## Homo sapiens EIF3B – Eukaryotic translation initiation factor 3 subunit B (entries 1 to 242 of 1210)

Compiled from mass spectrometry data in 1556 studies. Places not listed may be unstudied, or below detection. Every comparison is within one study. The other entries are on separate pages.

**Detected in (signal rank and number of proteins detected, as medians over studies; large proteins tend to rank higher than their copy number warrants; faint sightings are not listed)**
- K029A cells [#84 of 6600 (1 study)]
- low-grade serous ovarian cancer cells [#93 of 3400 (1 study)]
- THP-1 macrophages (Homo sapiens with Vaccinia virus) [#150 of 7200 (1 study)]
- osteosarcoma cells [#160 of 7100 (1 study)]
- bone marrow mesenchymal stem cells [#140 of 5500 (2 studies, 100 to 190)]
- urothelial tumoroids [#120 of 3800 (1 study)]
- mesangial cells [#170 of 6800 (1 study)]
- A673 cells [#160 of 5900 (2 studies, 160 to 170)]
- cancer cell lines [#180 of 6900 (2 studies, 110 to 250)]
- HaCaT cells (Homo sapiens with Human alphaherpesvirus 1) [#170 of 5800 (1 study)]
- RC-K8 cells [#200 of 7800 (1 study)]
- SNU-C5 cells (Homo sapiens with Escherichia coli) [#210 of 9100 (1 study)]
- 293T cells (Homo sapiens with Severe acute respiratory syndrome coronavirus 2) [#200 of 7600 (1 study)]
- SCC13 cells [#150 of 4400 (1 study)]
- KBM-7 cells [#200 of 7500 (1 study)]
- 1321N1 cells [#240 of 11000 (1 study)]
- giant cell tumor of bone cells [#190 of 7000 (1 study)]
- NCI-H1568 cells [#200 of 7200 (1 study)]
- OCI-Ly1 cells [#210 of 7900 (1 study)]
- T2 cells [#160 of 4700 (1 study)]
- SNU-C5 cells [#210 of 8000 (1 study)]
- GAMG cells [#200 of 7000 (2 studies)]
- urothelial tumor cells [#150 of 3700 (1 study)]
- VM-Cub-1 cells [#120 of 2400 (1 study)]
- NALM-6 cells [#220 of 8100 (1 study)]
- SW1710 cells [#130 of 2500 (1 study)]
- HCCLM3 cells [#200 of 5800 (1 study)]
- TEX cells [#220 of 6800 (1 study)]
- HFFF2 cells (Homo sapiens with Human betaherpesvirus 5) [#220 of 6800 (1 study)]
- urothelial cells (Homo sapiens with BK polyomavirus) [#240 of 7500 (1 study)]
- naive pluripotent stem cells [#180 of 4300 (1 study)]
- A549 cells (Homo sapiens with Human adenovirus C serotype 5) [#210 of 5600 (1 study)]
- MDA-MB-231-LM2 cells [#210 of 5600 (1 study)]
- Patu-T cells [#140 of 2800 (1 study)]
- ARPE-19 cells [#220 of 6600 (2 studies, 99 to 350)]
- urothelial cells [#240 of 7500 (1 study)]
- renal proximal tubular epithelial cells (Homo sapiens with BK polyomavirus) [#250 of 7500 (1 study)]
- renal proximal tubular epithelial cells [#250 of 7500 (1 study)]
- cultured cancer cells [#260 of 8300 (1 study)]
- HL-60 cells [#200 of 4600 (6 studies, 130 to 440)]
- fibroblasts (Homo sapiens with human cytomegalovirus) [#240 of 6600 (1 study)]
- fibroblasts (Homo sapiens with Human betaherpesvirus 5) [#250 of 6900 (1 study)]
- lymphoma cell lines [#280 of 9100 (1 study)]
- NT2-D1 cells [#210 of 4800 (1 study)]
- MDA-MB-468 cells [#220 of 5600 (5 studies, 150 to 320)]
- NCI-H1650 cells [#170 of 3300 (1 study)]
- MEL202 R625G-DEG cells [#270 of 7900 (1 study)]
- GP2d cells [#240 of 6200 (1 study)]
- stem cell-derived cerebral organoids [#230 of 5600 (1 study)]
- SCC61 cells [#180 of 3300 (1 study)]
- H1792 cells [#170 of 2900 (1 study)]
- KM12L4a cells [#230 of 5600 (1 study)]
- Hep3B2.1-7 cells [#250 of 6600 (1 study)]
- A549 cells (Homo sapiens with Influenza B virus) [#230 of 5300 (1 study)]
- 293T cells [#230 of 5400 (2 studies, 200 to 260)]
- MCF7 and T47D cells [#270 of 7400 (1 study)]
- A431/CCKBR cells [#190 of 3500 (1 study)]
- GSC456 glioblastoma stem cells [#270 of 7000 (1 study)]
- U937 cells [#250 of 5800 (5 studies, 160 to 810)]
- endothelial cells [#210 of 4300 (1 study)]
- ovarian clear cell carcinoma cells [#260 of 6100 (1 study)]
- JeKo-1 cells [#240 of 5500 (1 study)]
- Flp-In T-REx 293 cells [#300 of 8300 (1 study)]
- LS180 cells [#350 of 11000 (1 study)]
- SNU-423 cells [#270 of 6600 (1 study)]
- A549-hACE2 cells (Homo sapiens with Severe acute respiratory syndrome coronavirus 2) [#270 of 6700 (1 study)]
- OCI-AML5 cells [#260 of 5900 (1 study)]
- HFFF-TERT fibroblasts [#280 of 6900 (2 studies, 170 to 380)]
- A549-hACE2 cells [#280 of 6700 (1 study)]
- lymphoblastoid cells [#200 of 3600 (2 studies, 180 to 220)]
- UM-UC-3 cells [#220 of 4100 (2 studies, 120 to 310)]
- HFFF-TERT fibroblasts (Homo sapiens with Vaccinia virus) [#280 of 6900 (2 studies, 170 to 400)]
- WM239A cells [#290 of 7200 (1 study)]
- EOL-1 cells [#260 of 5900 (1 study)]
- RD cells (Homo sapiens with Enterovirus A71) [#180 of 2600 (1 study)]
- LUHMES cells [#240 of 4700 (2 studies, 120 to 360)]
- SaOS-2 cells [#260 of 5400 (2 studies, 160 to 350)]
- PL-21 cells [#260 of 5700 (1 study)]
- bladder cancer cell lines [#240 of 4900 (1 study)]
- Huh7 cells (Homo sapiens with SARS coronavirus) [#280 of 6500 (1 study)]
- osteoblasts [#300 of 7100 (1 study)]
- A1847 cells [#230 of 4400 (1 study)]
- OECM-1 cells [#290 of 6700 (1 study)]
- SUM159PT cells [#270 of 5600 (6 studies, 250 to 450)]
- UT-7 cells [#280 of 5900 (1 study)]
- U2OS cells [#250 of 4800 (20 studies, middle half 160 to 390)]
- HEK293 Flp-In cells [#330 of 8400 (1 study)]
- MFM223 and MDA-MB-231 cells [#300 of 6900 (1 study)]
- U251 cells [#270 of 5400 (3 studies, 260 to 570)]
- SW1990 cells [#310 of 7000 (1 study)]
- iPSC-derived neuronal cells [#320 of 7600 (1 study)]
- Huh7 cells (Homo sapiens with MERS coronavirus) [#310 of 6900 (1 study)]
- HAP1 cells [#310 of 7000 (12 studies, middle half 230 to 360)]
- Flp-In 293 cells [#330 of 7700 (1 study)]
- placenta barrier model [#310 of 7000 (1 study)]
- U1 cells (Homo sapiens with Human immunodeficiency virus 1) [#300 of 6400 (1 study)]
- LS174T cells [#260 of 4700 (2 studies, 240 to 280)]
- Mono-Mac-6 cells [#290 of 6000 (1 study)]
- WM-266-4 cells [#190 of 2500 (1 study)]
- cervical squamous cell carcinoma cells [#300 of 6300 (1 study)]
- HFFF-TERT fibroblasts (Homo sapiens with human cytomegalovirus) [#290 of 5800 (1 study)]
- Huh1 cells [#290 of 5900 (2 studies, 160 to 420)]
- WPMY-1 cells [#220 of 3100 (1 study)]
- retinal pigment epithelium [#330 of 7100 (1 study)]
- KG-1 cells [#300 of 6000 (1 study)]
- SW48 cells [#230 of 3400 (1 study)]
- PLB-985 cells [#300 of 5900 (1 study)]
- LN-229 cells [#210 of 2900 (1 study)]
- SW1463 cells [#370 of 8600 (1 study)]
- A-498 cells [#290 of 5300 (2 studies, 250 to 330)]
- Panc-1 cells [#300 of 5600 (8 studies, middle half 260 to 370)]
- MM6 cells [#310 of 5900 (1 study)]
- HepAD38 cells [#270 of 4400 (1 study)]
- NCI-H1975 cells [#300 of 5500 (2 studies, 160 to 440)]
- RKO cells [#290 of 5200 (9 studies, middle half 210 to 380)]
- dental pulp stem cells [#270 of 4400 (1 study)]
- HBEC3-KT cells [#280 of 4600 (1 study)]
- BJ-5ta cells [#330 of 6400 (1 study)]
- CD4+CCR6+ T cells [#290 of 5000 (1 study)]
- RERF-LC-KJ cells [#240 of 3300 (1 study)]
- HPNE cells [#290 of 4900 (1 study)]
- triple-negative breast cancer cells [#200 of 2300 (1 study)]
- bone marrow reticulocytes [#170 of 1700 (1 study)]
- ACHN cells [#240 of 3400 (1 study)]
- PSN1 cells [#390 of 8900 (1 study)]
- HCT116 cells [#300 of 5100 (34 studies, middle half 220 to 380)]
- LM2 cells [#360 of 7400 (1 study)]
- Ewing sarcoma xenograft tumors (Homo sapiens with Mus musculus) [#310 of 5600 (1 study)]
- C-28/I2 cells [#260 of 3800 (1 study)]
- induced pluripotent stem cells [#350 of 7000 (20 studies, middle half 280 to 470)]
- SIG-M5 cells [#320 of 5800 (1 study)]
- A549 cells (Homo sapiens with Simian adenovirus Y25 with Severe acute respiratory syndrome coronavirus 2) [#340 of 6400 (1 study)]
- organotypic epidermis [#350 of 6700 (1 study)]
- PC-3 cells [#320 of 5800 (10 studies, middle half 200 to 630)]
- SK-MEL-28 cells [#350 of 7000 (2 studies, 230 to 470)]
- SK-N-BE(2) cells (Homo sapiens with Human alphaherpesvirus 3) [#320 of 5600 (1 study)]
- kidney tubular epithelial cells [#410 of 9200 (1 study)]
- mammary epithelial and breast cancer cell lines [#280 of 4300 (1 study)]
- tumor pericytes [#320 of 5600 (1 study)]
- embryoid bodies [#370 of 7200 (1 study)]
- MelJuSo cells [#310 of 5000 (2 studies, 300 to 310)]
- SW480 cells [#350 of 6500 (9 studies, middle half 320 to 420)]
- A549-ACE2 cells [#330 of 5700 (3 studies, 180 to 490)]
- fibroblasts (Homo sapiens with Murine respirovirus) [#380 of 7300 (1 study)]
- DU145 cells [#350 of 6200 (2 studies, 230 to 470)]
- NB1 cells [#400 of 8300 (2 studies, 370 to 440)]
- HK-2 cells (Homo sapiens with Severe acute respiratory syndrome coronavirus 2) [#290 of 4300 (1 study)]
- internal thoracic artery endothelial cells [#240 of 3000 (1 study)]
- T-REx-293 cells [#370 of 7100 (2 studies, 260 to 490)]
- SU.86.86 cells [#400 of 7900 (1 study)]
- A549-ACE2 cells (Homo sapiens with Severe acute respiratory syndrome coronavirus 2) [#340 of 5700 (3 studies, 210 to 500)]
- SET-2 cells [#350 of 5900 (1 study)]
- JJN-3 cells [#420 of 8400 (1 study)]
- A375 cells [#340 of 5800 (15 studies, middle half 280 to 540)]
- U-87 MG cells [#330 of 5200 (4 studies, 250 to 530)]
- BT-474 cells [#350 of 5800 (4 studies, 110 to 430)]
- iPS cells [#260 of 3400 (5 studies, 220 to 490)]
- SW480 and SW620 cells [#280 of 3700 (1 study)]
- iPSC-derived cardioids [#310 of 4600 (1 study)]
- Kasumi-1 cells [#300 of 4200 (3 studies, 200 to 1100)]
- H4 cells [#330 of 5100 (1 study)]
- KG-1a cells [#360 of 6000 (1 study)]
- MIA PaCa-2 cells [#330 of 5100 (13 studies, middle half 260 to 430)]
- HFFF-TERT fibroblasts (Homo sapiens with Human betaherpesvirus 5) [#390 of 7000 (2 studies, 380 to 390)]
- HT-29 cells [#390 of 7100 (6 studies, 180 to 520)]
- trophectoderm-like cells [#430 of 8600 (1 study)]
- HEL92.1.7 cells [#360 of 5800 (1 study)]
- H1688 cells [#220 of 2200 (1 study)]
- NCI-H838 cells [#260 of 3100 (1 study)]
- 1BR3-hTERT cells [#400 of 7400 (1 study)]
- MD55A3 cells [#410 of 7700 (1 study)]
- trophoblast stem cells [#340 of 5200 (2 studies, 230 to 450)]
- N/TERT keratinocytes [#320 of 4700 (1 study)]
- Expi293F cells [#280 of 3400 (1 study)]
- glioma stem cells [#400 of 7000 (3 studies, 240 to 660)]
- PEER cells [#280 of 3400 (1 study)]
- NB4 cells [#330 of 4900 (2 studies, 240 to 420)]
- CHP-212 cells [#210 of 1900 (1 study)]
- Calu-3 cells (Homo sapiens with Severe acute respiratory syndrome coronavirus 2) [#410 of 7400 (4 studies, 290 to 510)]
- imBMEP-A cells [#280 of 3500 (1 study)]
- AC16 cells (Homo sapiens with Severe acute respiratory syndrome coronavirus 2) [#320 of 4400 (1 study)]
- TIG-3 cells [#390 of 6700 (1 study)]
- PC-3 and PC-3M cells [#250 of 2600 (1 study)]
- SD-1 cells [#360 of 5700 (1 study)]
- HT-1080 cells [#340 of 5000 (5 studies, 230 to 700)]
- Caco-2 cells (Homo sapiens with Severe acute respiratory syndrome coronavirus 2) [#340 of 5100 (4 studies, 280 to 590)]
- hematopoietic stem cells [#280 of 3500 (1 study)]
- HEK293 cells [#350 of 5300 (54 studies, middle half 250 to 460)]
- K562 cells [#370 of 5900 (24 studies, middle half 260 to 510)]
- UPMD2 cells [#270 of 3200 (1 study)]
- low-density neutrophils [#280 of 3200 (1 study)]
- H1299 cells [#420 of 7300 (3 studies, 360 to 500)]
- A549 cells [#380 of 6200 (31 studies, middle half 290 to 500)]
- HFFF2 cells [#400 of 6700 (1 study)]
- Tig120 fibroblasts [#290 of 3500 (1 study)]
- SCaBER cells [#360 of 5400 (1 study)]
- A549 cells (Homo sapiens with Influenza A virus) [#420 of 7100 (4 studies, 220 to 630)]
- HPB-ALL cells [#280 of 3200 (1 study)]
- SiHa cells (Homo sapiens with Human papillomavirus type 16) [#310 of 3900 (1 study)]
- neural stem cells [#470 of 8400 (2 studies, 290 to 640)]
- SW620 cells [#360 of 5000 (6 studies, 210 to 520)]
- COR-L24 cells [#480 of 8500 (1 study)]
- OV81.2 cells [#440 of 7200 (1 study)]
- SKM-1 cells [#400 of 6000 (1 study)]
- ERα-CALUX cells [#360 of 4700 (1 study)]
- LNCaP cells [#370 of 5000 (8 studies, middle half 270 to 490)]
- DKFZ-BT40 cells [#390 of 5600 (1 study)]
- SeAx cells [#310 of 3500 (1 study)]
- CCRF-CEM cells [#320 of 3600 (1 study)]
- ML-2 cells [#400 of 5800 (1 study)]
- PL45 cells [#260 of 2500 (1 study)]
- iPSC-derived cardiomyocyte differentiation culture [#350 of 4400 (1 study)]
- TT cells [#470 of 8100 (1 study)]
- Huh7 cells (Homo sapiens with Severe acute respiratory syndrome coronavirus 2) [#400 of 5900 (2 studies, 250 to 550)]
- A431 cells [#410 of 6200 (4 studies, 270 to 480)]
- ALL-SIL cells [#300 of 3300 (1 study)]
- gastric cancer cell lines [#460 of 7500 (1 study)]
- MDA-MB-231 cells [#340 of 4100 (40 studies, middle half 230 to 490)]
- JSQ-3 cells [#300 of 3300 (1 study)]
- SQ20B cells [#300 of 3200 (1 study)]
- RT-112 cells [#270 of 2600 (2 studies, 200 to 340)]
- H9 embryonic stem cells [#360 of 4600 (1 study)]
- LS1034 cells [#470 of 7900 (1 study)]
- KM12 cells [#400 of 5500 (2 studies, 340 to 450)]
- SKOV3-IP1 cells [#420 of 6300 (1 study)]
- HEK293A cells [#360 of 4400 (1 study)]
- PNT1A cells [#390 of 5300 (1 study)]
- MCF7 cells [#350 of 4100 (38 studies, middle half 230 to 430)]
- 2102Ep cells [#300 of 3200 (1 study)]
- UMRC-2 cells [#260 of 2400 (1 study)]
- dermal lymphatic endothelial cells [#370 of 4600 (1 study)]
- AsPC-1 cells [#340 of 4000 (3 studies, 220 to 420)]
- Huh7 cells [#440 of 6500 (14 studies, middle half 300 to 600)]
- pericytes [#440 of 6500 (1 study)]
- embryonic stem cells [#460 of 7100 (6 studies, 290 to 670)]
- OKF6/TERT1 cells [#350 of 4100 (1 study)]
- NCH82 cells [#280 of 2600 (1 study)]
- H4 neuroglioma cells [#320 of 3500 (1 study)]
- QBI-293 cells [#460 of 7000 (1 study)]
- SK-N-BE(2) cells [#440 of 6600 (2 studies, 310 to 580)]
- HPDE cells [#280 of 2500 (1 study)]
- placental villi [#310 of 3200 (1 study)]